HAPLN2 (Hyaluronan and proteoglycan link protein 2), Homo sapiens

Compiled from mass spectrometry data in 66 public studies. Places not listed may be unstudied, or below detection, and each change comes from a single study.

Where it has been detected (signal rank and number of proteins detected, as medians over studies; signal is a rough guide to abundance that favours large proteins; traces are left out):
* brainstem  #30 of 4000 (1 study)
* CA1 region of hippocampus  #93 of 5300 (1 study)
* entorhinal cortex  #130 of 4800 (1 study)
* substantia nigra  #110 of 3200 (4 studies, 68 to 300)
* medulla oblongata  #100 of 2900 (1 study)
* perirhinal cortex  #140 of 4900 (1 study)
* sensorimotor cortex  #120 of 3200 (1 study)
* white matter  #98 of 2000 (6 studies, 53 to 210)
* motor cortex  #140 of 3000 (1 study)
* brain  #210 of 3800 (5 studies, 71 to 2800)
* brain parenchyma  #90 of 570 (1 study)
* frontal cortex  #240 of 3500 (6 studies, 130 to 1200)
* middle temporal gyrus  #250 of 3200 (1 study)
* cerebral cortex  #320 of 5500 (5 studies, 35 to 1100)
* hippocampus  #310 of 4100 (4 studies, 100 to 910)
* temporal cortex  #350 of 4800 (2 studies)
* parietal cortex  #330 of 3700 (1 study)
* occipital cortex  #370 of 3800 (1 study)
* temporal lobe  #460 of 3800 (1 study)
* cerebellum  #520 of 3700 (5 studies, 130 to 1600)
* brain capillary  #170 of 390 (1 study)
* premotor cortex  #580 of 3700 (1 study)
* olfactory bulb  #570 of 3000 (2 studies, 230 to 900)
* amygdala  #450 of 1700 (1 study)
* Purkinje cells  #720 of 3400 (1 study)
* cerebral arteries  #260 of 430 (1 study)
* prefrontal cortex  #520 of 1600 (3 studies, 230 to 1700)
* high-grade glioma  #890 of 4600 (1 study)
* cerebrospinal fluid  #540 of 970 (4 studies, 140 to 710)
* dentate gyrus  #1600 of 4900 (1 study)
* glioblastoma  #1900 of 4300 (2 studies, 940 to 2900)
* meninges  #1600 of 2400 (1 study)
* lung  #3700 of 8800 (1 study)

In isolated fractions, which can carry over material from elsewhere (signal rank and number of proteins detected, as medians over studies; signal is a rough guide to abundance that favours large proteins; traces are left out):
* cingulate gyrus, sarkosyl-insoluble fraction  #7 of 1100 (1 study)
* prefrontal cortex, small extracellular vesicles  #8 of 510 (1 study)
* frontal cortex, sarkosyl-insoluble fraction  #21 of 2100 (1 study)
* spinal cord, insoluble fraction  #15 of 690 (1 study)
* Brodmann area 39 cortex, sarkosyl-insoluble fraction  #28 of 1200 (1 study)
* angular gyrus, Sarkosyl-soluble fraction  #120 of 4000 (1 study)
* spinal cord, synaptoneurosomes  #200 of 5500 (1 study)
* white matter, extracellular vesicles  #170 of 3500 (1 study)
* hippocampus, lysis buffer extract  #200 of 4300 (1 study)
* hippocampus, RIPA buffer extract  #220 of 4200 (1 study)
* cerebellum, extracellular matrix  #80 of 390 (1 study)
* angular gyrus, sarkosyl-insoluble fraction  #390 of 7500 (1 study)
* cerebral cortex, insoluble fraction  #160 of 1200 (1 study)
* parietal cortex, extracellular matrix  #120 of 590 (1 study)
* frontal cortex, aggregate-depleted supernatant  #200 of 1500 (1 study)
* cerebral cortex, sarkosyl-insoluble fraction  #250 of 1800 (1 study)
* hippocampus, extracellular matrix  #150 of 500 (1 study)
* prefrontal cortex, large extracellular vesicles  #270 of 1100 (1 study)
* substantia nigra, neuromelanin granules  #370 of 1800 (1 study)
* brain white matter, myelin  #790 of 4600 (1 study)
* cerebral cortex, synaptoneurosomes  #880 of 5400 (1 study)
* middle frontal gyrus, membranes  #500 of 1700 (1 study)
* cerebral cortex, microvessels  #1800 of 6100 (1 study)

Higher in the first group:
* frontal cortex tissue homogenates from human donors | Alzheimer's disease (Braak 4-6) vs non-demented controls (Braak 0-3) | 2.2× (n=30)
* frontal cortex tissue homogenates from human donors | cerebral amyloid angiopathy vs non-demented controls (Braak 0-3) | 2.2× (n=5)

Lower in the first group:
* human HEK-293 cells | ferric ammonium citrate vs vehicle | 3.9× (n=3)
* laser-microdissected formalin-fixed post-mortem human brain tissue | MS chronic inactive lesion vs control white matter | 27× (n=3)

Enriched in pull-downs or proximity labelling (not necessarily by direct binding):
* human cerebrospinal fluid peptides in the flow-through of mixed-mode anion exchange glycopeptide enrichment | nanoparticle set A enrichment vs no nanoparticles | 7× (n=2)

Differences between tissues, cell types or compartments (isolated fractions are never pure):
* extracellular vesicles isolated by density gradient from postmortem brain tissue of individuals with Alzheimer's disease | density fraction 7 (mitochondria-enriched EVs) vs fraction 4 (endo-lysosomal-enriched EVs) | 3.3× higher (n=8)
* extracellular vesicles isolated by density gradient from postmortem brain tissue of individuals with Alzheimer's disease | density fraction 8 vs fraction 1 | 79× higher (n=5)
* cortical brain tissue of healthy adult humans | isolated cerebral vessels vs bulk cortical tissue | 8.5× lower (n=4)
* Homo sapiens prefrontal cortex | large EVs vs small EVs, both from non-demented controls | 55× lower (n=3, technical repeats)
* Homo sapiens white matter | purified myelin vs white matter homogenate | 3.1× lower (n=2)
* laser-microdissected formalin-fixed post-mortem human brain tissue | white matter vs cortex in control brain | 11× higher (n=3)